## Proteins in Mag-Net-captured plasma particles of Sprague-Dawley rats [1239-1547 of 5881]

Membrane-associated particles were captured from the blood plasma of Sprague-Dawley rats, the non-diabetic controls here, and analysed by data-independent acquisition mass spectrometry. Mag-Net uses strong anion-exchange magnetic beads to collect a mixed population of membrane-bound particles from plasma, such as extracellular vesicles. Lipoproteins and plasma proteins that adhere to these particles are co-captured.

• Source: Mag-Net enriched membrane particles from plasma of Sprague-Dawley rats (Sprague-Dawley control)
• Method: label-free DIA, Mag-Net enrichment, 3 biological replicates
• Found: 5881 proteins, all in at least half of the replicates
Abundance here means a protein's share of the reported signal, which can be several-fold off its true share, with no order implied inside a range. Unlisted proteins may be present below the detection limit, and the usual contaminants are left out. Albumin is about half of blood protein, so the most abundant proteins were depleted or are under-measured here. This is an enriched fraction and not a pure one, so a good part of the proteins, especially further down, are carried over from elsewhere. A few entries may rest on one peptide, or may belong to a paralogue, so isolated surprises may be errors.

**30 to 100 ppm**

| symbol | accession | name | known location |
| --- | --- | --- | --- |
| AABR07034729.1 | A0A0G2K332 | Ig-like domain-containing protein |  |
| Aak1 | P0C1X8 | AP2-associated protein kinase 1 | cell membrane and membrane |
| Abcc1 | Q8CG09 | Multidrug resistance-associated protein 1 | cell membrane and basolateral cell membrane |
| Abcc4 | F1M3J4 | ATP-binding cassette subfamily C member 4 | basolateral cell membrane and apical cell membrane |
| Abcd3 | P16970 | ATP-binding cassette sub-family D member 3 | peroxisome |
| Abraxas2 | D4A415 | Abraxas 2, BRISC complex subunit |  |
| Acaa2 | P13437 | 3-ketoacyl-CoA thiolase, mitochondrial | mitochondrion |
| Acad11 | B3DMA2 | Acyl-CoA dehydrogenase family member 11 | peroxisome and mitochondrion |
| Acadl | P15650 | Long-chain specific acyl-CoA dehydrogenase, mitochondrial | mitochondrion |
| Ache | P37136 | Acetylcholinesterase | synapse and secreted |
| Acly | P16638 | ATP-citrate synthase | cytoplasm and cytosol |
| Acsl1 | P18163 | Long-chain-fatty-acid--CoA ligase 1 | mitochondrion and peroxisome |
| Actr10 | A0A8I6GBD2 | Actin related protein 10 |  |
| Adamts13 | D4A0T9 | ADAM metallopeptidase with thrombospondin type 1 motif, 13 |  |
| Ahcyl1 | B5DFN2 | S-adenosylhomocysteine hydrolase-like protein 1 | endoplasmic reticulum and cytoplasm |
| Ankfy1 | D4A1J6 | Ankyrin repeat and FYVE domain containing 1 |  |
| Antxr1 | Q0PMD2 | Anthrax toxin receptor 1 | cell membrane and cell projection |
| Ap3m1 | P53676 | AP-3 complex subunit mu-1 | Golgi and cytoplasmic vesicle membrane |
| Apod | P23593 | Apolipoprotein D | secreted |
| Arf6 | P62332 | ADP-ribosylation factor 6 | cytoplasm and cytosol |
| Arfgef1 | D4A631 | Brefeldin A-inhibited guanine nucleotide-exchange protein 1 | cytoplasm and perinuclear region |
| Arhgap18 | F1LXP8 | Rho GTPase activating protein 18 |  |
| Arhgap25 | D3ZGL1 | Rho GTPase activating protein 25 |  |
| Arrb2 | P29067 | Beta-arrestin-2 | cytoplasm and nucleus |
| Aspscr1 | A0A8I6A665 | ASPSCR1 tether for SLC2A4, UBX domain containing |  |
| Atad3a | Q3KRE0 | ATPase family AAA domain-containing protein 3A | mitochondrion |
| Atg2a | D3ZT64 | Autophagy related 2A |  |
| Atp11a | A0A8I5ZTL7 | Phospholipid-transporting ATPase |  |
| Atp1b3 | Q63377 | Sodium/potassium-transporting ATPase subunit beta-3 | apical cell membrane and basolateral cell membrane |
| Atp6v1a | A0A1W2Q641 | H(+)-transporting two-sector ATPase |  |
| Atrn | Q99J86 | Attractin | cell membrane and secreted |
| B4galt5 | A0A0G2K3K5 | Beta-1,4-galactosyltransferase |  |
| Babam1 | Q5XIJ6 | BRISC and BRCA1-A complex member 1 | cytoplasm and nucleus |
| Bcap29 | F7F288 | B-cell receptor-associated protein |  |
| Bcl2l1 | P53563 | Bcl-2-like protein 1 | mitochondrion and cytoplasmic vesicle |
| Bltp3a | A0A8I6A3T8 | UHRF1 binding protein 1 |  |
| Bnip2 | A0A0G2K1P3 | BCL2 interacting protein 2 |  |
| Bpnt2 | D4AD37 | Golgi-resident adenosine 3',5'-bisphosphate 3'-phosphatase | Golgi |
| Bzw2 | Q9WTT7 | eIF5-mimic protein 1 | cytoplasm |
| C1qtnf5 | Q5FVH0 | Complement C1q tumor necrosis factor-related protein 5 | secreted |
| C2 | A0A8J8YKQ8 | Complement C2 |  |
| C2h1orf162 | A0A8I5ZTX9 | Similar to human chromosome 1 open reading frame 162 |  |
| Card19 | A0A8I6AAF1 | Caspase recruitment domain family, member 19 |  |
| Card9 | Q9EPY0 | Caspase recruitment domain-containing protein 9 | cytoplasm |
| Casp3 | P55213 | Caspase-3 | cytoplasm |
| Cbl | A0A8I6G3R2 | E3 ubiquitin-protein ligase CBL |  |
| Cc2d1b | Q5FVK6 | Coiled-coil and C2 domain-containing protein 1B | nucleus |
| Ccdc6 | D4AEK9 | Coiled-coil domain containing 6 |  |
| Ccdc92 | D3ZBX9 | Coiled-coil domain containing 92 |  |
| Ccn1 | Q9ES72 | CCN family member 1 | secreted |
| Cd226 | D3ZS97 | CD226 molecule |  |
| Cdc37 | Q63692 | Hsp90 co-chaperone Cdc37 | cytoplasm |
| Cfp | B0BNN4 | Complement factor properdin |  |
| Chrdl1 | Q76LD0 | Chordin-like protein 1 | secreted |
| Ciao1 | Q5M7T1 | Probable cytosolic iron-sulfur protein assembly protein CIAO1 | cytoplasm |
| Cilp | D3ZGB8 | Cartilage intermediate layer protein |  |
| Cklf | Q9JK79 | Chemokine-like factor | secreted and membrane |
| Cnp | P13233 | 2',3'-cyclic-nucleotide 3'-phosphodiesterase | membrane and melanosome |
| Cnr2 | Q9QZN9 | Cannabinoid receptor 2 | cell membrane and cell projection |
| Col14a1 | D3ZZT9 | Collagen type XIV alpha 1 chain |  |
| Col5a1 | Q9JI03 | Collagen alpha-1(V) chain | secreted and extracellular space |
| Comt | P22734 | Catechol O-methyltransferase | cytoplasm and cell membrane |
| Cops4 | Q68FS2 | COP9 signalosome complex subunit 4 | cytoplasm and nucleus |
| Cops5 | F7EUU4 | COP9 signalosome subunit 5 |  |
| Cpb2 | Q9EQV9 | Carboxypeptidase B2 | secreted |
| Cr2 | D3Z9F7 | Complement C3d receptor 2 |  |
| Crkl | Q5U2U2 | Crk-like protein |  |
| Cse1l | D3ZPR0 | Exportin-2 |  |
| Csnk2b | P67874 | Casein kinase II subunit beta | nucleus |
| Cyb5a | P00173 | Cytochrome b5 | endoplasmic reticulum and microsome membrane |
| Cyb5b | P04166 | Cytochrome b5 type B | mitochondrion |
| Cyfip2 | A0A0G2JT63 | Cytoplasmic FMR1-interacting protein |  |
| Cyth1 | P97694 | Cytohesin-1 | cell membrane and cytoplasm |
| Dctn4 | Q9QUR2 | Dynactin subunit 4 | cytoplasm and cytoskeleton |
| Ddb1 | Q9ESW0 | DNA damage-binding protein 1 | cytoplasm and nucleus |
| Ddx3x | D4ADE8 | RNA helicase |  |
| Dgkg | P49620 | Diacylglycerol kinase gamma | membrane and cytoplasm |
| Dnaja1 | P63036 | DnaJ homolog subfamily A member 1 | membrane and cytoplasm |
| Dnajb11 | Q6TUG0 | DnaJ homolog subfamily B member 11 | endoplasmic reticulum |
| Dnajc3 | Q9R0T3 | DnaJ homolog subfamily C member 3 | endoplasmic reticulum |
| Dok1 | Q4QQV2 | Docking protein 1 | cytoplasm and nucleus |
| Dok2 | A0A8I6ALT5 | Docking protein 2 |  |
| Dpm1 | D4A8N1 | Dolichol-phosphate mannosyltransferase subunit 1 |  |
| Dync1li2 | Q62698 | Cytoplasmic dynein 1 light intermediate chain 2 | cytoplasm and cytoskeleton |
| Eea1 | A0A8I5ZV67 | Early endosome antigen 1 |  |
| Efemp1 | O35568 | EGF-containing fibulin-like extracellular matrix protein 1 | secreted and extracellular space |
| Efhd2 | Q4FZY0 | EF-hand domain-containing protein D2 | membrane raft |
| Efr3a | A0A8I6ADR8 | EFR3 homolog A |  |
| Eif3g | Q5RK09 | Eukaryotic translation initiation factor 3 subunit G | cytoplasm and nucleus |
| Eif3m | D3ZAZ0 | Eukaryotic translation initiation factor 3 subunit M |  |
| Eif4a1 | Q6P3V8 | ATP-dependent RNA helicase |  |
| Elob | P62870 | Elongin-B | nucleus |
| Enpep | P50123 | Glutamyl aminopeptidase | cell membrane |
| ENSRNOG00000064986 | A0A8I6A456 | Kinesin motor domain-containing protein |  |
| ENSRNOG00000067934 | A0A8I6GF53 | Ig-like domain-containing protein |  |
| ENSRNOG00000068610 | A0A8I6A9G4 | Ig-like domain-containing protein |  |
| ENSRNOG00000071049 | A0A8I6GC23 | Ig-like domain-containing protein |  |
| Epb41 | A0A8I5Y1T6 | Protein 4.1 |  |
| Ergic1 | F1LU48 | Endoplasmic reticulum-Golgi intermediate compartment protein |  |
| Exoc5 | P97878 | Exocyst complex component 5 | cytoplasm and midbody |
| F13b | B1H260 | Coagulation factor XIII B chain |  |
| Fahd2a | B2RYW9 | Oxaloacetate tautomerase Fahd2a, mitochondrial | mitochondrion |
| Fam20c | B1WBN7 | FAM20C |  |
| Fasn | P12785 | Fatty acid synthase | cytoplasm and melanosome |
| Fcho2 | D3ZYR1 | F-BAR domain only protein 2 | membrane and clathrin-coated pit |
| Fh | P14408 | Fumarate hydratase, mitochondrial | mitochondrion and cytoplasm |
| G3bp1 | D3ZYS7 | G3BP stress granule assembly factor 1 |  |
| G6pc3 | Q6AZ83 | Glucose-6-phosphatase 3 | endoplasmic reticulum |
| Gak | P97874 | Cyclin-G-associated kinase | cytoplasm and perinuclear region |
| Gda | Q9WTT6 | Guanine deaminase |  |
| Gdi1 | P50398 | Rab GDP dissociation inhibitor alpha | cytoplasm and Golgi |
| Get4 | F1LXF5 | Guided entry of tail-anchored proteins factor 4 |  |
| Glipr1 | A0A8I5ZNI3 | GLI pathogenesis-related 1 |  |
| Glipr2 | A0A8I5ZJ62 | GLI pathogenesis-related 2 |  |
| Gnas | Q63803 | Guanine nucleotide-binding protein G(s) subunit alpha isoforms XLas | cell membrane and apical cell membrane |
| Gpi | Q6P6V0 | Glucose-6-phosphate isomerase | cytoplasm and secreted |
| Gyg1 | O08730 | Glycogenin-1 | cytoplasm and nucleus |
| H2aj/H2ac18/H2ac25 | A9UMV8 | Histone H2A.J | nucleus and chromosome |
| Haus7 | A0A0G2JYQ1 | HAUS augmin-like complex, subunit 7 |  |
| Heatr5b | A0A8I6GJQ5 | HEAT repeat containing 5B |  |
| Hectd4 | A0A8I5ZZM0 | HECT domain E3 ubiquitin protein ligase 4 |  |
| Hexa | Q641X3 | Beta-hexosaminidase subunit alpha | lysosome |
| Hmcn2 | A0A8I5ZQ55 | Hemicentin 2 |  |
| Hprt1 | P27605 | Hypoxanthine-guanine phosphoribosyltransferase | cytoplasm |
| Hsdl1 | Q4V8B7 | Inactive hydroxysteroid dehydrogenase-like protein 1 | mitochondrion |
| Hsph1 | Q66HA8 | Heat shock protein 105 kDa | cytoplasm |
| Huwe1 | P51593 | E3 ubiquitin-protein ligase HUWE1 | cytoplasm and nucleus |
| Ibsp | P13839 | Integrin-binding sialoprotein | secreted |
| Igf1 | P08025 | Insulin-like growth factor 1 | secreted |
| Igkvl-ps6 | A0A8I5Y7P7 | Immunoglobulin V-set domain-containing protein |  |
| Il1rap | Q63621 | Interleukin-1 receptor accessory protein | membrane |
| Inhbc | Q9WUK5 | Inhibin beta C chain | secreted |
| Ipo4 | D4A2D7 | Importin 4 |  |
| Iqgap1 | G3V7Q7 | IQ motif containing GTPase activating protein 1 |  |
| Ist1 | Q568Z6 | IST1 homolog | cytoplasmic vesicle and cytoplasm |
| Itpkb | P42335 | Inositol-trisphosphate 3-kinase B | cytoplasm and cytoskeleton |
| Jak2 | Q62689 | Tyrosine-protein kinase JAK2 | endomembrane system and cytoplasm |
| Kazald1 | Q3ZAU4 | Kazal-type serine peptidase inhibitor domain 1 |  |
| Kcnab1 | P63144 | Voltage-gated potassium channel subunit beta-1 | cytoplasm and membrane |
| Kdm5a | A0A8I5ZPK6 | [histone H3]-trimethyl-L-lysine(4) demethylase |  |
| Lamtor5 | D3ZF11 | Ragulator complex protein LAMTOR5 |  |
| Lars1 | Q5PPJ6 | leucine--tRNA ligase |  |
| Lgalsl | B4F7A3 | Galectin-like |  |
| Lnpep | P97629 | Leucyl-cystinyl aminopeptidase | cell membrane and endomembrane system |
| LOC103690609 | A0A8I5Y9A4 | NADH dehydrogenase [ubiquinone] 1 beta subcomplex subunit 3 |  |
| Lpcat1 | Q1HAQ0 | Lysophosphatidylcholine acyltransferase 1 | endoplasmic reticulum and Golgi |
| Lrch3 | M0R9W9 | Leucine rich repeats and calponin homology domain containing 3 |  |
| Lsp1 | A0A8I5ZYW3 | Lymphocyte-specific protein 1 |  |
| Magt1 | O35777 | Dolichyl-diphosphooligosaccharide--protein glycosyltransferase subunit MAGT1 | cell membrane and endoplasmic reticulum |
| Man1a1 | A0A0G2JW29 | alpha-1,2-Mannosidase |  |
| Map1b | P15205 | Microtubule-associated protein 1B | cytoplasm and cytoskeleton |
| Map2k1 | Q01986 | Dual specificity mitogen-activated protein kinase kinase 1 | cytoplasm and cytoskeleton |
| Mbl2 | P08661 | Mannose-binding protein C | secreted |
| Megf9 | D4A3L3 | Multiple EGF-like-domains 9 |  |
| Metap1 | D3ZE72 | Methionine aminopeptidase |  |
| Mfge8 | P70490 | Lactadherin | membrane and secreted |
| Mfsd2b | D4A482 | Major facilitator superfamily domain containing 2B |  |
| Mgst3 | A0A8I6AQS8 | Similar to microsomal glutathione S-transferase 3 |  |
| Micall2 | D3ZEN0 | MICAL-like protein 2 | cell membrane and cell junction |
| Mif | P30904 | Macrophage migration inhibitory factor | secreted and cytoplasm |
| Minpp1 | O35217 | Multiple inositol polyphosphate phosphatase 1 | endoplasmic reticulum and secreted |
| Mmrn2 | D4ABX6 | Multimerin 2 |  |
| Mpc2 | P38718 | Mitochondrial pyruvate carrier 2 | mitochondrion |
| Mt-nd5 | P11661 | NADH-ubiquinone oxidoreductase chain 5 | mitochondrion |
| Mthfd1 | P27653 | C-1-tetrahydrofolate synthase, cytoplasmic | cytoplasm |
| Mycbp | A0A8I5ZT87 | Myc binding protein |  |
| Myo1e | Q63356 | Unconventional myosin-Ie | cytoplasm and cytoskeleton |
| Myo6 | A0A8I6ACM8 | Unconventional myosin-VI |  |
| Nbl1 | Q06880 | Neuroblastoma suppressor of tumorigenicity 1 | secreted |
| Nceh1 | B2GV54 | Neutral cholesterol ester hydrolase 1 | cell membrane and microsome |
| Ndufa8 | A0A0G2JVL6 | NADH dehydrogenase [ubiquinone] 1 alpha subcomplex subunit 8 |  |
| Ndufa9 | Q5BK63 | NADH dehydrogenase [ubiquinone] 1 alpha subcomplex subunit 9, mitochondrial | mitochondrion |
| Ndufb11 | D4A7L4 | NADH dehydrogenase [ubiquinone] 1 beta subcomplex subunit 11, mitochondrial |  |
| Ndufb5 | D4A565 | NADH dehydrogenase [ubiquinone] 1 beta subcomplex subunit 5, mitochondrial |  |
| Ndufb8 | F7F9K9 | NADH dehydrogenase [ubiquinone] 1 beta subcomplex subunit 8, mitochondrial |  |
| Ndufs1 | Q66HF1 | NADH-ubiquinone oxidoreductase 75 kDa subunit, mitochondrial | mitochondrion |
| Ndufs2 | Q641Y2 | NADH dehydrogenase [ubiquinone] iron-sulfur protein 2, mitochondrial | mitochondrion |
| Ndufv1 | Q5XIH3 | NADH dehydrogenase [ubiquinone] flavoprotein 1, mitochondrial |  |
| Npl | Q66H59 | N-acetylneuraminate lyase | cytoplasm |
| Nrdc | P47245 | Nardilysin | mitochondrion and cell projection |
| Nsf | Q9QUL6 | Vesicle-fusing ATPase | cytoplasm |
| Nsfl1c | O35987 | NSFL1 cofactor p47 | nucleus and Golgi |
| Nt5c3a | B2GUX5 | 5'-nucleotidase |  |
| Nt5e | P21588 | 5'-nucleotidase | cell membrane |
| Obi1 | D3ZAB6 | ORC ubiquitin ligase 1 |  |
| Oit3 | Q6V0K7 | Oncoprotein-induced transcript 3 protein | nucleus |
| Olfml2b | D4A0J7 | Olfactomedin-like 2B |  |
| Or1e25 | A0A8I5ZSD3 | Olfactory receptor |  |
| Orm1 | P02764 | Alpha-1-acid glycoprotein | secreted |
| Osbpl1a | Q8K4M9 | Oxysterol-binding protein-related protein 1 | late endosome |
| Osbpl9 | F1LRE5 | Oxysterol-binding protein |  |
| Oxsr1 | A0A8I5ZNK2 | Serine/threonine-protein kinase OSR1 | cytoplasm |
| P02761 | P02761 | Major urinary protein | cytoplasm and cytosol |
| P56571 | P56571 | ES1 protein homolog, mitochondrial | mitochondrion |
| P81827 | P81827 | Urinary protein 1 | secreted |
| Pabpc1 | Q9EPH8 | Polyadenylate-binding protein 1 | cytoplasm and stress granule |
| Pafah1b2 | O35264 | Platelet-activating factor acetylhydrolase IB subunit alpha2 | cytoplasm |
| Paics | P51583 | Bifunctional phosphoribosylaminoimidazole carboxylase/phosphoribosylaminoimidazole succinocarboxamide synthetase |  |
| Paip1 | A0A0G2JVP5 | Poly(A) binding protein interacting protein 1 |  |
| Pak2 | Q64303 | Serine/threonine-protein kinase PAK 2 | cytoplasm and nucleus |
| Panx1 | P60570 | Pannexin-1 | cell membrane and endoplasmic reticulum |
| Pcbp2 | Q6AYU2 | Poly(rC) binding protein 2 |  |
| Pcyox1l | B5DEI0 | Pcyox1l protein |  |
| Pdcd6ip | Q9QZA2 | Programmed cell death 6-interacting protein | cytoplasm and cytosol |
| Pgd | P85968 | 6-phosphogluconate dehydrogenase, decarboxylating | cytoplasm |
| Pi4ka | O08662 | Phosphatidylinositol 4-kinase alpha | cytoplasm and cell membrane |
| Pip4k2b | O88377 | Phosphatidylinositol 5-phosphate 4-kinase type-2 beta | endoplasmic reticulum and cell membrane |
| Pla2g7 | Q5M7T7 | Phospholipase A2 group VII |  |
| Plekhf2 | B1WBV4 | Pleckstrin homology and FYVE domain containing 2 |  |
| Plgrkt | D4ACN8 | Plasminogen receptor (KT) | cell membrane |
| Pls3 | Q63598 | Plastin-3 | cytoplasm |
| Plxna4 | D3ZES7 | Plexin A4 |  |
| Plxnb1 | D3ZDX5 | Plexin B1 |  |
| Pnp | P85973 | Purine nucleoside phosphorylase | cytoplasm |
| Por | P00388 | NADPH--cytochrome P450 reductase | endoplasmic reticulum |
| Postn | A0A8I6AHK0 | Periostin |  |
| Ppa2 | D4A830 | inorganic diphosphatase |  |
| Ppfibp2 | A0A8I5ZVX1 | PPFIA binding protein 2 |  |
| Ppm1b | P35815 | Protein phosphatase 1B | cytoplasm and cytosol |
| Ppp2ca | P63331 | Serine/threonine-protein phosphatase 2A catalytic subunit alpha isoform | cytoplasm and nucleus |
| Ppp3r1 | P63100 | Calcineurin subunit B type 1 | cytoplasm and cytosol |
| Ppp4r1 | Q8VI02 | Serine/threonine-protein phosphatase 4 regulatory subunit 1 |  |
| Prdx2 | P35704 | Peroxiredoxin-2 | cytoplasm |
| Prkaa1 | P54645 | 5'-AMP-activated protein kinase catalytic subunit alpha-1 | cytoplasm and nucleus |
| Prmt5 | D4A0E8 | Protein arginine N-methyltransferase 5 |  |
| Prune2 | Q5BJR4 | Protein prune homolog 2 | cytoplasm |
| Prxl2a | Q6AXX6 | Peroxiredoxin-like 2A | cytoplasm and secreted |
| Psmd10 | Q9Z2X3 | 26S proteasome non-ATPase regulatory subunit 10 | cytoplasm and nucleus |
| Psmd14 | Q4V8E2 | Proteasome 26S subunit, non-ATPase 14 |  |
| Psmd7 | A0A8I5ZM79 | Proteasome 26S subunit, non-ATPase 7 |  |
| Q00715 | Q00715 | Histone H2B type 1 | nucleus and chromosome |
| Rab29 | Q63481 | Ras-related protein Rab-7L1 | cell membrane and cytoplasm |
| Rab5b | A1L1J8 | RAB5B, member RAS oncogene family |  |
| Rabep2 | Q62835 | Rab GTPase-binding effector protein 2 | cytoplasm and early endosome |
| Rala | P63322 | Ras-related protein Ral-A | cell membrane and cleavage furrow |
| Rars1 | P40329 | Arginine--tRNA ligase, cytoplasmic | cytoplasm and cytosol |
| Rasa1 | P50904 | Ras GTPase-activating protein 1 | cytoplasm |
| Rcn1 | D3ZUB0 | Reticulocalbin 1 |  |
| Rer1 | Q498C8 | Protein RER1 | Golgi |
| RGD1559575 | F1LVT9 | Similar to novel protein |  |
| RGD1562178 | A0A8I5ZQQ9 | Adenylate kinase 2, mitochondrial |  |
| Riok3 | A0A8I5ZZZ6 | Serine/threonine-protein kinase RIO3 |  |
| Rnh1 | P29315 | Ribonuclease inhibitor | cytoplasm and nucleus |
| Rpl12 | P23358 | Large ribosomal subunit protein uL11 | cytoplasm |
| Rps12 | P63324 | Small ribosomal subunit protein eS12 | nucleus and nucleolus |
| Rps13 | P62278 | Small ribosomal subunit protein uS15 | cytoplasm and nucleus |
| Rps4x | P62703 | Small ribosomal subunit protein eS4 | cytoplasm and nucleus |
| Rrbp1 | F1M853 | Ribosome binding protein 1 |  |
| RT1-A1 | A0A0G2K1E1 | RT1 class Ia, locus A1 |  |
| Ruvbl2 | A0A8I5ZNN3 | RuvB-like helicase |  |
| Scarf1 | A0A8I5ZRK9 | Scavenger receptor class F, member 1 |  |
| Scp2 | P11915 | Sterol carrier protein 2 | peroxisome and cytoplasm |
| Sdf4 | Q91ZS3 | 45 kDa calcium-binding protein | Golgi |
| Sec31a | Q9Z2Q1 | Protein transport protein Sec31A | cytoplasm and cytoplasmic vesicle |
| Septin2 | Q91Y81 | Septin-2 | cytoplasm and cytoskeleton |
| Serpinf1 | A0A8J8XL70 | Serpin family F member 1 |  |
| Shmt2 | Q5U3Z7 | Serine hydroxymethyltransferase |  |
| Sike1 | Q5FWT9 | Suppressor of IKBKE 1 | cytoplasm |
| Slc25a1 | P32089 | Tricarboxylate transport protein, mitochondrial | mitochondrion |
| Slc30a1 | Q62720 | Proton-coupled zinc antiporter SLC30A1 | cell membrane and basolateral cell membrane |
| Slc3a2 | Q794F9 | Amino acid transporter heavy chain SLC3A2 | apical cell membrane and cell membrane |
| Slit1 | O88279 | Slit homolog 1 protein | secreted |
| Snap29 | Q9Z2P6 | Synaptosomal-associated protein 29 | cytoplasm and Golgi |
| Snx9 | A0A8I6GJY7 | Sorting nexin 9 |  |
| Sod3 | Q08420 | Extracellular superoxide dismutase [Cu-Zn] | secreted and extracellular space |
| Spata5 | A0A8I6A2A6 | Spermatogenesis associated 5 |  |
| Srgap3 | F1M5M9 | SLIT-ROBO Rho GTPase activating protein 3 |  |
| Ssr4 | Q07984 | Translocon-associated protein subunit delta | endoplasmic reticulum |
| Stat5b | P52632 | Signal transducer and activator of transcription 5B | cytoplasm and nucleus |
| Stk10 | E9PTG8 | Serine/threonine-protein kinase 10 | cell membrane |
| Ston2 | D4AB66 | Stonin-2 | synapse and synaptosome |
| Strap | Q5XIG8 | Serine-threonine kinase receptor-associated protein | cytoplasm and nucleus |
| Stx12 | G3V7P1 | Syntaxin-12 | endosome membrane and Golgi |
| Tbc1d10b | D3ZSY8 | TBC1 domain family, member 10b |  |
| Tbc1d23 | D4AAH9 | TBC1 domain family member 23 |  |
| Tbc1d9b | F1LRL4 | TBC1 domain family member 9B |  |
| Tesc | D3ZTN1 | Tescalcin |  |
| Tfg | A0A0G2K9K4 | Trafficking from ER to golgi regulator |  |
| Thbd | O35370 | Thrombomodulin |  |
| Thbs3 | A0A8I6G4F0 | Thrombospondin 3 |  |
| Thy1 | P01830 | Thy-1 membrane glycoprotein | cell membrane |
| Tmc6 | A0A0G2JT44 | Transmembrane channel-like protein |  |
| Tmed5 | Q6AXN3 | Transmembrane emp24 domain-containing protein 5 | endoplasmic reticulum and Golgi |
| Tmem258b | D3ZS52 | Transmembrane protein 258 |  |
| Tmx3 | M0R402 | Thioredoxin-related transmembrane protein 3 |  |
| Tns1 | A0A8I6A4G0 | Tensin 1 |  |
| Tom1 | F7EYC4 | Target of myb1 membrane trafficking protein |  |
| Tpt1 | P63029 | Translationally-controlled tumor protein | cytoplasm |
| Tsg101 | Q6IRE4 | Tumor susceptibility gene 101 protein | cytoplasm and early endosome membrane |
| Tspo | P16257 | Translocator protein | mitochondrion and membrane |
| Tubal3 | F1LUM5 | Tubulin alpha chain |  |
| Txndc5 | D3ZZC1 | protein disulfide-isomerase |  |
| Ube2q1 | B2GV55 | Ubiquitin conjugating enzyme E2 Q1 |  |
| Ube3c | D3ZHB7 | HECT-type E3 ubiquitin transferase |  |
| Ufl1 | B2GV24 | E3 UFM1-protein ligase 1 | endoplasmic reticulum and cytoplasm |
| Upf1 | A0A0U1RS25 | UPF1, RNA helicase and ATPase |  |
| Uqcr10 | B2RYX1 | Complex III subunit 9 |  |
| Uqcrb | B2RYS2 | Cytochrome b-c1 complex subunit 7 |  |
| Usp4 | B2GUZ1 | Ubiquitin carboxyl-terminal hydrolase 4 | cytoplasm and nucleus |
| Usp47 | F1MAA1 | Ubiquitin carboxyl-terminal hydrolase 47 |  |
| Vapb | Q9Z269 | Vesicle-associated membrane protein-associated protein B | endoplasmic reticulum |
| Vma21 | D3ZM03 | Vacuolar ATPase assembly integral membrane protein VMA21 |  |
| Vps51 | F1M4I4 | Vacuolar protein sorting-associated protein 51 homolog |  |
| Wars1 | Q6P7B0 | Tryptophan--tRNA ligase, cytoplasmic | cytoplasm |
| Xpnpep1 | O54975 | Xaa-Pro aminopeptidase 1 | cytoplasm |
| Zc3hav1 | Q8K3Y6 | Zinc finger CCCH-type antiviral protein 1 | cytoplasm and nucleus |
| Zfp330 | D3ZSN4 | Zinc finger protein 330 |  |
| Zmpste24 | D4A5K6 | CAAX prenyl protease |  |
| Zwint | Q8VIL3 | Outer kinetochore KNL1 complex subunit ZWINT | nucleus and chromosome |